Caenorhabditis elegans rpl-39, Large ribosomal subunit protein eL39

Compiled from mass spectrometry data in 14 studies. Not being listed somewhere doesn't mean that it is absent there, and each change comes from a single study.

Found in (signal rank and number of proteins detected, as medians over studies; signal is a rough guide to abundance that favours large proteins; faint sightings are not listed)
* whole organism — rank 180 of 5100 (3 studies, 77 to 870)
* whole body — rank 300 of 5100 (5 studies, 68 to 1200)
* L4 larva — rank 680 of 6000 (1 study)
* adult worm — rank 520 of 2100 (1 study)
* young adult — rank 1100 of 4900 (1 study)
* whole animal — rank 1300 of 4700 (2 studies, 180 to 2400)

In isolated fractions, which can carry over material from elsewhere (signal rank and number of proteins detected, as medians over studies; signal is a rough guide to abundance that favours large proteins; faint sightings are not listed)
* L4 larva, mitochondria — rank 220 of 5900 (1 study)
* whole-animal lysate, soluble fraction — rank 1100 of 4000 (1 study)

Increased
* insoluble fraction of lysate from non-synchronized hsp-17 deletion Caenorhabditis elegans heated at 37 °C | added Hsp16.2 vs no added chaperone | 11× (n=4)
* insoluble fraction of lysate from non-synchronized hsp-17 deletion Caenorhabditis elegans heated at 37 °C | added Sip1 vs no added chaperone | 2× (n=4)

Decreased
* single whole adult Caenorhabditis elegans worms | adult day 5 vs adult day 1 | 1.5× (n=11)
* whole adult C. elegans worms | day 5 vs day 1 of adulthood, wild type | 4.1× (n=4)
* whole adult C. elegans worms | day 15 vs day 1 of adulthood, wild type | 5.5× (n=4)